# HBeAg-binding protein 2 binding protein A (HBEBP2BPA), Homo sapiens [Q1HDL3]

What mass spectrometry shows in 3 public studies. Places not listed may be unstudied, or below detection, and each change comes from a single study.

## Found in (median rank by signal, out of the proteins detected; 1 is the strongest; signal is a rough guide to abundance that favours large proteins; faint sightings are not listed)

• SEM cells [rank 1800 of 8100 (1 study)]
• craniopharyngioma [rank 2500 of 5300 (1 study)]
• coronary artery smooth muscle cells [rank 2200 of 3800 (1 study)]